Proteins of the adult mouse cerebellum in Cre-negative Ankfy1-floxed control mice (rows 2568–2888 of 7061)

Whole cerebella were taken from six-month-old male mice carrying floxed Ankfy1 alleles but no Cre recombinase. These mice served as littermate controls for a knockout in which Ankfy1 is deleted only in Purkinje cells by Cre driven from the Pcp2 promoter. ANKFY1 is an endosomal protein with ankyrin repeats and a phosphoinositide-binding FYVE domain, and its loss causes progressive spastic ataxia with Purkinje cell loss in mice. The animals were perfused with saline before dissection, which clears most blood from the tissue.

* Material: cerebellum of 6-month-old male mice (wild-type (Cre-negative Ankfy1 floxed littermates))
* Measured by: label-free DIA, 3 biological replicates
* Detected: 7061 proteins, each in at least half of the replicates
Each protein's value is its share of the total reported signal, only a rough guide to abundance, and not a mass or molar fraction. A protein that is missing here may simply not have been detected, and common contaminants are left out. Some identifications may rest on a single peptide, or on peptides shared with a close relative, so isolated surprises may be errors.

Gene	Accession	Description	Share (ppm)	Found in
Abca7	Q91V24	ATP-binding cassette sub-family A member 7	29	3/3
Atg2b	Q80XK6	Autophagy-related protein 2 homolog B	29	3/3
Coro7	Q9D2V7	Coronin-7	29	3/3
Rab3gap1	Q80UJ7	Rab3 GTPase-activating protein catalytic subunit	29	3/3
Gemin5	Q8BX17	Gem-associated protein 5	29	3/3
Xkr5	Q5GH66	XK-related protein 5	29	3/3
Ptpn23	Q6PB44	Tyrosine-protein phosphatase non-receptor type 23	29	3/3
RtcA	Q9D7H3	RNA 3'-terminal phosphate cyclase	29	3/3
Unc13c	Q8K0T7	Protein unc-13 homolog C	29	3/3
Atg7	Q9D906	Ubiquitin-like modifier-activating enzyme ATG7	29	3/3
Sypl1	O09117	Synaptophysin-like protein 1	29	3/3
Srp9	P49962	Signal recognition particle 9 kDa protein	29	3/3
Fmnl2	A2APV2	Formin-like protein 2	29	3/3
Huwe1	Q7TMY8	E3 ubiquitin-protein ligase HUWE1	29	3/3
Gfod1	Q3UHD2	Glucose-fructose oxidoreductase domain-containing protein 1	29	3/3
Bcam	Q9R069	Basal cell adhesion molecule	29	3/3
Abhd3	Q91ZH7	Phospholipase ABHD3	29	3/3
Taco1	Q8K0Z7	Translational activator of cytochrome c oxidase 1	29	3/3
Mrpl39	Q9JKF7	Large ribosomal subunit protein mL39	29	3/3
Gclm	O09172	Glutamate--cysteine ligase regulatory subunit	29	3/3
Fn3k	Q9ER35	Fructosamine-3-kinase	29	3/3
Rims3	Q80U57	Regulating synaptic membrane exocytosis protein 3	29	3/3
Cdv3	Q4VAA2	Protein CDV3	29	3/3
Naa10	Q9QY36	N-alpha-acetyltransferase 10	29	3/3
Znf512	Q69Z99	Zinc finger protein 512	29	3/3
Znf638	Q61464	Zinc finger protein 638	28	3/3
Mia3	Q8BI84	Transport and Golgi organization protein 1 homolog	28	3/3
Sephs2	P97364	Selenide, water dikinase 2	28	3/3
Me2	Q99KE1	NAD-dependent malic enzyme, mitochondrial	28	3/3
Pmpcb	Q9CXT8	Mitochondrial-processing peptidase subunit beta	28	3/3
Isyna1	Q9JHU9	Inositol-3-phosphate synthase 1	28	3/3
Asap2	Q7SIG6	Arf-GAP with SH3 domain, ANK repeat and PH domain-containing protein 2	28	3/3
Itgav	P43406	Integrin alpha-V	28	3/3
Rps17	P63276	Small ribosomal subunit protein eS17	28	3/3
Nudcd3	Q8R1N4	NudC domain-containing protein 3	28	3/3
Sart3	Q9JLI8	Spliceosome associated factor 3, U4/U6 recycling protein	28	3/3
Cad	B2RQC6	Multifunctional protein CAD	28	3/3
Olfm1	O88998	Noelin	28	3/3
Ubtd2	Q6PGH0	Ubiquitin domain-containing protein 2	28	3/3
Acox1	Q9R0H0	Peroxisomal acyl-coenzyme A oxidase 1	28	3/3
Pdpr	Q7TSQ8	Pyruvate dehydrogenase phosphatase regulatory subunit, mitochondrial	28	3/3
Poldip3	Q8BG81	Polymerase delta-interacting protein 3	28	3/3
Mydgf	Q9CPT4	Myeloid-derived growth factor	28	3/3
Kcnip4	Q6PHZ8	Kv channel-interacting protein 4	28	3/3
Rab33a	P97950	Ras-related protein Rab-33A	28	3/3
Wdr54	Q9R0D8	WD repeat-containing protein 54	28	3/3
Rbbp9	O88851	Serine hydrolase RBBP9	28	3/3
Lsm4	Q9QXA5	U6 snRNA-associated Sm-like protein LSm4	28	3/3
Nup98	Q6PFD9	Nuclear pore complex protein Nup98-Nup96	28	3/3
Rap2b	P61226	Ras-related protein Rap-2b	28	3/3
Wbp11	Q923D5	WW domain-binding protein 11	28	3/3
Mrrf	Q9D6S7	Ribosome-recycling factor, mitochondrial	28	3/3
Stx4	P70452	Syntaxin-4	28	3/3
Osgep	Q8BWU5	tRNA N6-adenosine threonylcarbamoyltransferase	28	3/3
Spag7	Q7TNE3	Sperm-associated antigen 7	28	3/3
Uck1	P52623	Uridine-cytidine kinase 1	28	3/3
Emc1	Q8C7X2	ER membrane protein complex subunit 1	28	3/3
Nap1l5	Q9JJF0	Nucleosome assembly protein 1-like 5	28	3/3
Wars2	Q9CYK1	Tryptophan--tRNA ligase, mitochondrial	28	3/3
Dpm3	Q9D1Q4	Dolichol-phosphate mannosyltransferase subunit 3	28	3/3
Cr1l	Q64735	Complement component receptor 1-like protein	28	3/3
Lactb2	Q99KR3	Endoribonuclease LACTB2	28	3/3
Ptprs	B0V2N1	Receptor-type tyrosine-protein phosphatase S	28	3/3
Arxes1	C0HK79	Adipocyte-related X-chromosome expressed sequence 1	28	3/3
Kcnip3	Q9QXT8	Calsenilin	28	3/3
Gga1	Q8R0H9	ADP-ribosylation factor-binding protein GGA1	28	3/3
Necap2	Q9D1J1	Adaptin ear-binding coat-associated protein 2	28	3/3
Pam16	Q9CQV1	Mitochondrial import inner membrane translocase subunit TIM16	28	3/3
Mpv17	P19258	Mitochondrial inner membrane protein Mpv17	28	3/3
Tbcd	Q8BYA0	Tubulin-specific chaperone D	28	3/3
Elp1	Q7TT37	Elongator complex protein 1	28	3/3
Slc14a1	Q8VHL0	Urea transporter 1	28	3/3
Uap1l1	Q3TW96	UDP-N-acetylhexosamine pyrophosphorylase-like protein 1	28	3/3
Clip1	Q922J3	CAP-Gly domain-containing linker protein 1	28	3/3
Timm8a1	Q9WVA2	Mitochondrial import inner membrane translocase subunit Tim8 A	28	3/3
Plxna4	Q80UG2	Plexin-A4	28	3/3
Uchl5	Q9WUP7	Ubiquitin carboxyl-terminal hydrolase isozyme L5	28	3/3
Ilkap	Q8R0F6	Integrin-linked kinase-associated serine/threonine phosphatase 2C	28	3/3
Dnajb4	Q9D832	DnaJ homolog subfamily B member 4	27	3/3
Pisd	Q8BSF4	Phosphatidylserine decarboxylase proenzyme, mitochondrial	27	3/3
Bcar1	Q61140	Breast cancer anti-estrogen resistance protein 1	27	3/3
Osbpl2	Q8BX94	Oxysterol-binding protein-related protein 2	27	3/3
Csad	Q9DBE0	Cysteine sulfinic acid decarboxylase	27	3/3
Luc7l3	Q5SUF2	Luc7-like protein 3	27	3/3
Ampd3	O08739	AMP deaminase 3	27	3/3
Clint1	Q99KN9	Clathrin interactor 1	27	3/3
Pcnp	Q6P8I4	PEST proteolytic signal-containing nuclear protein	27	3/3
Eif3d	O70194	Eukaryotic translation initiation factor 3 subunit D	27	3/3
Twf2	Q9Z0P5	Twinfilin-2	27	3/3
Ptprd	Q64487	Receptor-type tyrosine-protein phosphatase delta	27	3/3
Tmem47	Q9JJG6	Transmembrane protein 47	27	3/3
Hck	P08103	Tyrosine-protein kinase HCK	27	3/3
Supt5h	O55201	Transcription elongation factor SPT5	27	3/3
Pdxdc1	Q99K01	Pyridoxal-dependent decarboxylase domain-containing protein 1	27	3/3
Tom1l1	Q923U0	TOM1-like protein 1	27	3/3
Ppp1r14a	Q91VC7	Protein phosphatase 1 regulatory subunit 14A	27	3/3
Stx1a	O35526	Syntaxin-1A	27	3/3
Sun2	Q8BJS4	SUN domain-containing protein 2	27	3/3
Nck1	Q99M51	SH2/SH3 adapter protein Nck1	27	3/3
Eif3b	Q8JZQ9	Eukaryotic translation initiation factor 3 subunit B	27	3/3
Sft2d2	Q8VD57	Vesicle transport protein SFT2B	27	3/3
Amt	Q8CFA2	Aminomethyltransferase, mitochondrial	27	3/3
Mbnl2	Q8C181	Muscleblind-like protein 2	27	3/3
Rbm10	Q99KG3	RNA-binding protein 10	27	3/3
Slc22a23	Q3UHH2	Solute carrier family 22 member 23	27	3/3
Ptpmt1	Q66GT5	Phosphatidylglycerophosphatase and protein-tyrosine phosphatase 1	27	3/3
Itm2c	Q91VK4	Integral membrane protein 2C	27	3/3
Nans	Q99J77	N-acetylneuraminate-9-phosphate synthase	27	3/3
Pitrm1	Q8K411	Presequence protease, mitochondrial	27	3/3
Umps	P13439	Uridine 5'-monophosphate synthase	27	3/3
Ylpm1	Q9R0I7	YLP motif-containing protein 1	27	3/3
Trir	Q9D735	Telomerase RNA component interacting RNase	27	3/3
Ipcef1	Q5DU31	Interactor protein for cytohesin exchange factors 1	27	3/3
Mapk8ip3	Q9ESN9	C-Jun-amino-terminal kinase-interacting protein 3	27	3/3
Kif14	L0N7N1	Kinesin-like protein KIF14	27	3/3
Ptpn2	Q06180	Tyrosine-protein phosphatase non-receptor type 2	27	3/3
Snx30	Q8CE50	Sorting nexin-30	27	3/3
Hspg2	Q05793	Basement membrane-specific heparan sulfate proteoglycan core protein	27	3/3
Rbm25	B2RY56	RNA-binding protein 25	27	3/3
Cul1	Q9WTX6	Cullin-1	27	3/3
Bag5	Q8CI32	BAG family molecular chaperone regulator 5	27	3/3
Prrc2c	Q3TLH4	Protein PRRC2C	27	3/3
Pm20d1	Q8C165	N-fatty-acyl-amino acid synthase/hydrolase PM20D1	27	3/3
Tmem9b	Q9JJR8	Transmembrane protein 9B	27	3/3
Exoc2	Q9D4H1	Exocyst complex component 2	27	3/3
Arhgef2	Q60875	Rho guanine nucleotide exchange factor 2	27	3/3
Yes1	Q04736	Tyrosine-protein kinase Yes	27	3/3
Mtnd5	P03921	NADH-ubiquinone oxidoreductase chain 5	27	3/3
Eri3	Q8C460	ERI1 exoribonuclease 3	27	3/3
Tdrd6	P61407	Tudor domain-containing protein 6	27	2/3
Exoc8	Q6PGF7	Exocyst complex component 8	27	3/3
Msrb2	Q78J03	Methionine-R-sulfoxide reductase B2, mitochondrial	27	3/3
Mrpl47	Q8K2Y7	Large ribosomal subunit protein uL29m	27	3/3
Chmp2b	Q8BJF9	Charged multivesicular body protein 2b	26	3/3
Ap3b1	Q9Z1T1	AP-3 complex subunit beta-1	26	3/3
Srp54	P14576	Signal recognition particle subunit SRP54	26	3/3
Agtpbp1	Q641K1	Cytosolic carboxypeptidase 1	26	3/3
Bcas2	Q9D287	Pre-mRNA-splicing factor SPF27	26	3/3
Acp6	Q8BP40	Lysophosphatidic acid phosphatase type 6	26	3/3
Rpl35a	O55142	Large ribosomal subunit protein eL33	26	3/3
Armc10	Q9D0L7	Armadillo repeat-containing protein 10	26	3/3
Ppp2r5b	Q6PD28	Serine/threonine-protein phosphatase 2A 56 kDa regulatory subunit beta isoform	26	3/3
Mcrip1	Q3UGS4	Mapk-regulated corepressor-interacting protein 1	26	3/3
Miga2	Q8BK03	Mitoguardin 2	26	3/3
Eif1	P48024	Eukaryotic translation initiation factor 1	26	3/3
Dnajc3	Q91YW3	DnaJ homolog subfamily C member 3	26	3/3
Nisch	Q80TM9	Nischarin	26	3/3
Jup	Q02257	Junction plakoglobin	26	3/3
Adgrl1	Q80TR1	Adhesion G protein-coupled receptor L1	26	3/3
Cwc15	Q9JHS9	Spliceosome-associated protein CWC15 homolog	26	3/3
Ttyh1	Q9D3A9	Protein tweety homolog 1	26	3/3
Ddx19a	Q61655	ATP-dependent RNA helicase DDX19A	26	3/3
Sorbs2	Q3UTJ2	Sorbin and SH3 domain-containing protein 2	26	3/3
Ahdc1	Q6PAL7	Transcription factor Gibbin	26	3/3
Edc4	Q3UJB9	Enhancer of mRNA-decapping protein 4	26	3/3
Pik3c3	Q6PF93	Phosphatidylinositol 3-kinase catalytic subunit type 3	26	3/3
Asl	Q91YI0	Argininosuccinate lyase	26	3/3
Ap1s1	P61967	AP-1 complex subunit sigma-1A	26	3/3
Ppp1r13b	Q62415	Apoptosis-stimulating of p53 protein 1	26	3/3
Q8VE95	Q8VE95	UPF0598 protein C8orf82 homolog	26	3/3
Ppie	Q9QZH3	Peptidyl-prolyl cis-trans isomerase E	26	3/3
Ccdc6	D3YZP9	Coiled-coil domain-containing protein 6	26	3/3
Gcn1	E9PVA8	Stalled ribosome sensor GCN1	26	3/3
Col4a1	P02463	Collagen alpha-1(IV) chain	26	3/3
Ctnnd1	P30999	Catenin delta-1	26	3/3
Mob1b	Q8BPB0	MOB kinase activator 1B	26	3/3
Tmem266	Q8BZB3	Transmembrane protein 266	26	3/3
Nup62	Q63850	Nuclear pore glycoprotein p62	26	3/3
Serinc1	Q9QZI8	Serine incorporator 1	26	3/3
Impdh2	P24547	Inosine-5'-monophosphate dehydrogenase 2	26	3/3
Hnmt	Q91VF2	Histamine N-methyltransferase	26	3/3
Nras	P08556	GTPase NRas	26	3/3
Gbe1	Q9D6Y9	1,4-alpha-glucan-branching enzyme	26	3/3
Hdac11	Q91WA3	Histone deacetylase 11	26	3/3
Gfus	P23591	GDP-L-fucose synthase	26	3/3
Vcpip1	Q8CDG3	Deubiquitinating protein VCPIP1	26	3/3
Ubash3b	Q8BGG7	Ubiquitin-associated and SH3 domain-containing protein B	26	3/3
Exoc3	Q6KAR6	Exocyst complex component 3	26	3/3
Nup210	Q9QY81	Nuclear pore membrane glycoprotein 210	26	3/3
Prpf6	Q91YR7	Pre-mRNA-processing factor 6	26	3/3
Sestd1	Q80UK0	SEC14 domain and spectrin repeat-containing protein 1	26	3/3
Ero1a	Q8R180	ERO1-like protein alpha	26	3/3
Wdr44	Q6NVE8	WD repeat-containing protein 44	26	3/3
Znf22	Q9ERU3	Zinc finger protein 22	26	3/3
Slc22a4	Q9Z306	Solute carrier family 22 member 4	26	3/3
Gab3	Q8BSM5	GRB2-associated-binding protein 3	25	3/3
Pdlim1	O70400	PDZ and LIM domain protein 1	25	3/3
Wfs1	P56695	Wolframin	25	3/3
Ppm1g	Q61074	Protein phosphatase 1G	25	3/3
Rabgap1	A2AWA9	Rab GTPase-activating protein 1	25	3/3
Cbr4	Q91VT4	3-oxoacyl-[acyl-carrier-protein] reductase	25	3/3
Eef1e1	Q9D1M4	Eukaryotic translation elongation factor 1 epsilon-1	25	3/3
Cds1	P98191	Phosphatidate cytidylyltransferase 1	25	3/3
Rlbp1	Q9Z275	Retinaldehyde-binding protein 1	25	3/3
Pcp4l1	Q6W8Q3	Purkinje cell protein 4-like protein 1	25	3/3
Pitpnb	P53811	Phosphatidylinositol transfer protein beta isoform	25	3/3
Ist1	Q9CX00	IST1 homolog	25	3/3
Syn3	Q8JZP2	Synapsin-3	25	3/3
Spryd4	Q91WK1	SPRY domain-containing protein 4	25	3/3
Atxn2l	Q7TQH0	Ataxin-2-like protein	25	3/3
Nt5c3b	Q3UFY7	7-methylguanosine phosphate-specific 5'-nucleotidase	25	3/3
Ociad2	Q9D8W7	OCIA domain-containing protein 2	25	3/3
Hmgcs1	Q8JZK9	Hydroxymethylglutaryl-CoA synthase, cytoplasmic	25	3/3
Ctnnbl1	Q9CWL8	Beta-catenin-like protein 1	25	3/3
Homer1	Q9Z2Y3	Homer protein homolog 1	25	3/3
Golga2	Q921M4	Golgin subfamily A member 2	25	3/3
Plce1	Q8K4S1	1-phosphatidylinositol 4,5-bisphosphate phosphodiesterase epsilon-1	25	3/3
Aimp1	P31230	Aminoacyl tRNA synthase complex-interacting multifunctional protein 1	25	3/3
Prkar1b	P12849	cAMP-dependent protein kinase type I-beta regulatory subunit	25	3/3
Pomgnt2	Q8BW41	Protein O-linked-mannose beta-1,4-N-acetylglucosaminyltransferase 2	25	3/3
Csdc2	Q91YQ3	Cold shock domain-containing protein C2	25	3/3
Pi4kb	Q8BKC8	Phosphatidylinositol 4-kinase beta	25	3/3
Snf8	Q9CZ28	Vacuolar-sorting protein SNF8	25	3/3
Trappc1	Q5NCF2	Trafficking protein particle complex subunit 1	25	3/3
Kif3b	Q61771	Kinesin-like protein KIF3B	25	3/3
Fbxl16	A2RT62	F-box/LRR-repeat protein 16	25	3/3
Lrpap1	P55302	Alpha-2-macroglobulin receptor-associated protein	25	3/3
Bcl2l1	Q64373	Bcl-2-like protein 1	25	3/3
Anxa4	P97429	Annexin A4	25	3/3
Fam169a	Q5XG69	Soluble lamin-associated protein of 75 kDa	25	3/3
Eefsec	Q9JHW4	Selenocysteine-specific elongation factor	25	3/3
Abcb1a	P21447	ATP-dependent translocase ABCB1	25	3/3
Ace	P09470	Angiotensin-converting enzyme	25	3/3
Clasp1	Q80TV8	CLIP-associating protein 1	25	3/3
Mapk9	Q9WTU6	Mitogen-activated protein kinase 9	25	3/3
Pmpca	Q9DC61	Mitochondrial-processing peptidase subunit alpha	25	3/3
Chmp7	Q8R1T1	Charged multivesicular body protein 7	25	3/3
F8a1	Q00558	40-kDa huntingtin-associated protein	25	3/3
Limch1	Q3UH68	LIM and calponin homology domains-containing protein 1	25	3/3
Txnrd2	Q9JLT4	Thioredoxin reductase 2, mitochondrial	25	3/3
GOLGA7B	Q9D428	Golgin subfamily A member 7B	25	3/3
Cbr3	Q8K354	Carbonyl reductase [NADPH] 3	25	3/3
Fip1l1	Q9D824	Pre-mRNA 3'-end-processing factor FIP1	25	3/3
Psme3	P61290	Proteasome activator complex subunit 3	25	3/3
Tlcd3b	Q7TNV1	Ceramide synthase	25	3/3
Ptdss2	Q9Z1X2	Phosphatidylserine synthase 2	25	3/3
Ube2r2	Q6ZWZ2	Ubiquitin-conjugating enzyme E2 R2	25	3/3
Plekha6	Q7TQG1	Pleckstrin homology domain-containing family A member 6	25	3/3
Rbfox3	Q8BIF2	RNA binding protein fox-1 homolog 3	25	3/3
Ipo9	Q91YE6	Importin-9	25	3/3
Nrf1	Q9WU00	Nuclear respiratory factor 1	25	3/3
Ahcyl2	Q68FL4	Putative adenosylhomocysteinase 3	25	3/3
Kcnd3	Q9Z0V1	A-type voltage-gated potassium channel KCND3	25	3/3
Gmppa	Q922H4	Mannose-1-phosphate guanylyltransferase regulatory subunit alpha	25	3/3
Tra2a	Q6PFR5	Transformer-2 protein homolog alpha	24	3/3
Tm9sf4	Q8BH24	Transmembrane 9 superfamily member 4	24	3/3
Syndig1	A2ANU3	Synapse differentiation-inducing gene protein 1	24	3/3
Kif16b	B1AVY7	Kinesin-like protein KIF16B	24	3/3
Bnip1	Q6QD59	Vesicle transport protein SEC20	24	3/3
Nid2	O88322	Nidogen-2	24	3/3
Wipf3	P0C7L0	WAS/WASL-interacting protein family member 3	24	3/3
Fkbp1b	Q9Z2I2	Peptidyl-prolyl cis-trans isomerase FKBP1B	24	3/3
Setd3	Q91WC0	Actin-histidine N-methyltransferase	24	3/3
Itpk1	Q8BYN3	Inositol-tetrakisphosphate 1-kinase	24	3/3
Prepl	Q8C167	Prolyl endopeptidase-like	24	3/3
Nmt1	O70310	Glycylpeptide N-tetradecanoyltransferase 1	24	3/3
Chmp5	Q9D7S9	Charged multivesicular body protein 5	24	3/3
Golga7	Q91W53	Golgin subfamily A member 7	24	3/3
Stx18	Q8VDS8	Syntaxin-18	24	3/3
Tbck	Q8BM85	TBC domain-containing protein kinase-like protein	24	3/3
Wnk2	Q3UH66	Serine/threonine-protein kinase WNK2	24	3/3
Trim32	Q8CH72	E3 ubiquitin-protein ligase TRIM32	24	3/3
Nt5c1a	A3KFX0	Cytosolic 5'-nucleotidase 1A	24	3/3
Hmgn5	Q9JL35	High mobility group nucleosome-binding domain-containing protein 5	24	3/3
Dnaja4	Q9JMC3	DnaJ homolog subfamily A member 4	24	3/3
Sort1	Q6PHU5	Sortilin	24	3/3
Vps52	Q8C754	Vacuolar protein sorting-associated protein 52 homolog	24	3/3
Slc25a29	Q8BL03	Mitochondrial basic amino acids transporter	24	3/3
Spart	Q8R1X6	Spartin	24	3/3
Tmem263	Q9DAM7	Transmembrane protein 263	24	3/3
Ube2e3	P52483	Ubiquitin-conjugating enzyme E2 E3	24	3/3
Clptm1	Q8VBZ3	Putative lipid scramblase CLPTM1	24	3/3
Gabpa	Q00422	GA-binding protein alpha chain	24	3/3
D3Ertd751e	Q8BGN2	UPF0462 protein C4orf33 homolog	24	3/3
Tmem256	Q5F285	Transmembrane protein 256	24	3/3
Ralgapb	Q8BQZ4	Ral GTPase-activating protein subunit beta	24	3/3
Rbx1	P62878	E3 ubiquitin-protein ligase RBX1	24	3/3
Rab30	Q923S9	Ras-related protein Rab-30	24	3/3
Lman2l	P59481	VIP36-like protein	24	3/3
Dnttip2	Q8R2M2	Deoxynucleotidyltransferase terminal-interacting protein 2	24	3/3
Bltp1	A2AAE1	Bridge-like lipid transfer protein family member 1	24	3/3
Coq5	Q9CXI0	2-methoxy-6-polyprenyl-1,4-benzoquinol methylase, mitochondrial	24	3/3
Dhodh	O35435	Dihydroorotate dehydrogenase (quinone), mitochondrial	24	3/3
Trappc12	Q8K2L8	Trafficking protein particle complex subunit 12	24	3/3
Snap29	Q9ERB0	Synaptosomal-associated protein 29	24	3/3
Babam2	Q8K3W0	BRISC and BRCA1-A complex member 2	24	3/3
Gid8	Q9D7M1	Glucose-induced degradation protein 8 homolog	24	3/3
Fxyd7	P59648	FXYD domain-containing ion transport regulator 7	24	3/3
Hnrnpul1	Q8VDM6	Heterogeneous nuclear ribonucleoprotein U-like protein 1	24	3/3
Crtc1	Q68ED7	CREB-regulated transcription coactivator 1	24	3/3
Rrbp1	Q99PL5	Ribosome-binding protein 1	24	3/3
Ccdc93	Q7TQK5	Coiled-coil domain-containing protein 93	24	3/3
Ankfy1	Q810B6	Rabankyrin-5	24	3/3
Pnkp	Q9JLV6	Bifunctional polynucleotide phosphatase/kinase	24	3/3
Exoc4	O35382	Exocyst complex component 4	24	3/3
Q91V76	Q91V76	Ester hydrolase C11orf54 homolog	24	3/3
Gldc	Q91W43	Glycine dehydrogenase (decarboxylating), mitochondrial	24	3/3
Tsfm	Q9CZR8	Elongation factor Ts, mitochondrial	24	3/3
Snx8	Q8CFD4	Sorting nexin-8	23	3/3
Uqcc5	Q8C1Q6	Ubiquinol-cytochrome c reductase complex assembly factor 5	23	3/3
Arsa	P50428	Arylsulfatase A	23	3/3
Abcf1	Q6P542	ATP-binding cassette sub-family F member 1	23	3/3
Nudt10	P0C027	Diphosphoinositol polyphosphate phosphohydrolase 3-alpha	23	3/3
Nfyb	P63139	Nuclear transcription factor Y subunit beta	23	3/3
Zbtb18	Q9WUK6	Zinc finger and BTB domain-containing protein 18	23	3/3
Macrod2	Q3UYG8	ADP-ribose glycohydrolase MACROD2	23	3/3
Btf3	Q64152	Transcription factor BTF3	23	3/3
Rprd1b	Q9CSU0	Regulation of nuclear pre-mRNA domain-containing protein 1B	23	3/3
Ezr	P26040	Ezrin	23	3/3
Tapt1	Q4VBD2	Transmembrane anterior posterior transformation protein 1	23	3/3
Chgb	P16014	Secretogranin-1	23	3/3
Polr2b	Q8CFI7	DNA-directed RNA polymerase II subunit RPB2	23	3/3
Asph	Q8BSY0	Aspartyl/asparaginyl beta-hydroxylase	23	3/3
Neu1	O35657	Sialidase-1	23	3/3
Mtres1	Q9CQF4	Mitochondrial transcription rescue factor 1	23	3/3
Pex19	Q8VCI5	Peroxisomal biogenesis factor 19	23	3/3
Atat1	Q8K341	Alpha-tubulin N-acetyltransferase 1	23	3/3
Ctsf	Q9R013	Cathepsin F	23	3/3
Sh3bgrl2	Q8BG73	SH3 domain-binding glutamic acid-rich-like protein 2	23	3/3
Ube2h	P62257	Ubiquitin-conjugating enzyme E2 H	23	3/3
Tmem19	Q91W52	Transmembrane protein 19	23	3/3